M1 polarisation versus unpolarised state in the secretome of c-Rel knockout mouse bone marrow-derived macrophages

Bone marrow-derived macrophages from mice lacking c-Rel, an NF-κB family transcription factor, were polarised to the pro-inflammatory M1 state or left unpolarised (M0). The proteins released into the culture medium were then compared. This shows which parts of the M1 secretory response still occur without c-Rel.

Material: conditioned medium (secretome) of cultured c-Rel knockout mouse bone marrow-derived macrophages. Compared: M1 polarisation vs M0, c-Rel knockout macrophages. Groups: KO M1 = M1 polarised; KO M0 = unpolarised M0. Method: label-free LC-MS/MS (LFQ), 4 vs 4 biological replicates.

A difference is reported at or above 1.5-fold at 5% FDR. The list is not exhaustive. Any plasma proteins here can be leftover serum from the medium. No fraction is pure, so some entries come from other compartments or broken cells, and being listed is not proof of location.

Of 987 proteins tested, 37 were higher and 18 lower in “KO M1” than in “KO M0”.

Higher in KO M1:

| gene name | description | fold change | replicates agreeing |
| --- | --- | --- | --- |
| Cmpk2 | UMP-CMP kinase 2, mitochondrial | 66× | 4/4 |
| Isg15 | Ubiquitin-like protein ISG15 | 13× | 4/4 |
| Thbs1 | Thrombospondin-1 | 9× | 4/4 |
| Fth1 | Ferritin heavy chain | 4.7× | 4/4 |
| Tgfbi | Transforming growth factor-beta-induced protein ig-h3 | 4.1× | 4/4 |
| Ass1 | Argininosuccinate synthase | 3.7× | 4/4 |
| H2-D1/H2-L | H-2 class I histocompatibility antigen, D-B alpha chain | 3.5× | 4/4 |
| Arg1 | Arginase-1 | 3× | 4/4 |
| Lgals3bp | Galectin-3-binding protein | 2.8× | 4/4 |
| Ca13 | Carbonic anhydrase 13 | 2.7× | 4/4 |
| Sod2 | Superoxide dismutase [Mn], mitochondrial | 2.7× | 4/4 |
| Ifi211 | Interferon-activable protein 211 | 2.6× | 4/4 |
| Stat1 | Signal transducer and activator of transcription 1 | 2.6× | 4/4 |
| B2m | Beta-2-microglobulin | 2.6× | 4/4 |
| Pnp | Purine nucleoside phosphorylase | 2.5× | 4/4 |
| Fn1 | Fibronectin | 2.4× | 4/4 |
| Ctss | Cathepsin S | 2.3× | 4/4 |
| Map2k1 | Dual specificity mitogen-activated protein kinase kinase 1 | 2.2× | 3/3 |
| Ifi204 | Interferon-activable protein 204 | 2× | 4/4 |
| Ftl1 | Ferritin light chain 1 | 2× | 4/4 |
| Grn | Progranulin | 1.9× | 4/4 |
| Psme2 | Proteasome activator complex subunit 2 | 1.9× | 4/4 |
| Sqstm1 | Sequestosome-1 | 1.8× | 4/4 |
| S100a9 | Protein S100-A9 | 1.7× | 4/4 |
| Samhd1 | Deoxynucleoside triphosphate triphosphohydrolase SAMHD1 | 1.7× | 4/4 |
| Kctd12 | BTB/POZ domain-containing protein KCTD12 | 1.6× | 4/4 |
| Nampt | Nicotinamide phosphoribosyltransferase | 1.6× | 4/4 |
| Ctsz | Cathepsin Z | 1.6× | 4/4 |
| Ehd1 | EH domain-containing protein 1 | 1.6× | 4/4 |

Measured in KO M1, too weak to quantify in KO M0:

| gene name | name | replicates detected |
| --- | --- | --- |
| Ifit3 | Interferon-induced protein with tetratricopeptide repeats 3 | 4/4 |
| Gbp2 | Guanylate-binding protein 2 | 4/4 |
| Ifit1 | Antiviral innate immune response effector IFIT1 | 4/4 |
| Cfb | Complement factor B | 4/4 |
| Ifit2 | Interferon-induced protein with tetratricopeptide repeats 2 | 4/4 |
| Saa3 | Serum amyloid A-3 protein | 4/4 |
| C3 | Complement C3 | 4/4 |
| Acod1 | Cis-aconitate decarboxylase | 4/4 |

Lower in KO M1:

| gene name | description | fold change | replicates agreeing |
| --- | --- | --- | --- |
| Plau | Urokinase-type plasminogen activator | 4.3× | 3/3 |
| Lpl | Lipoprotein lipase | 2.8× | 4/4 |
| Cd5l | CD5 antigen-like | 2.5× | 3/3 |
| Dab2 | Disabled homolog 2 | 2.3× | 4/4 |
| Rps18 | Small ribosomal subunit protein uS13 | 2.1× | 4/4 |
| Rps17 | Small ribosomal subunit protein eS17 | 2× | 3/3 |
| Mybbp1a | Myb-binding protein 1A | 2× | 4/4 |
| Rps14 | Small ribosomal subunit protein uS11 | 1.9× | 4/4 |
| Pdcd6ip | Programmed cell death 6-interacting protein | 1.8× | 4/4 |
| Rpl13a | Large ribosomal subunit protein uL13 | 1.8× | 4/4 |
| Pcna | Proliferating cell nuclear antigen | 1.8× | 4/4 |
| Rps25 | Small ribosomal subunit protein eS25 | 1.8× | 3/3 |
| Rpl7 | Large ribosomal subunit protein uL30 | 1.8× | 4/4 |
| Rps3a | Small ribosomal subunit protein eS1 | 1.6× | 4/4 |
| Rps19 | Small ribosomal subunit protein eS19 | 1.6× | 4/4 |
| Rpl6 | Large ribosomal subunit protein eL6 | 1.6× | 4/4 |
| Rpl27 | Large ribosomal subunit protein eL27 | 1.5× | 4/4 |

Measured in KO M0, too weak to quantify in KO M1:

| gene name | name | replicates detected |
| --- | --- | --- |
| Snx9 | Sorting nexin-9 | 4/4 |

Interferon-stimulated proteins (Isg15, Ifit1, Ifit2, Ifit3, Gbp2, Cmpk2) and complement factors C3 and Cfb rise or appear only in M1 medium. So does Acod1, the enzyme that makes the immunometabolite itaconate. Urokinase (Plau), lipoprotein lipase and CD5 antigen-like fall. Several ribosomal proteins, which usually reach the medium from damaged cells, are also lower.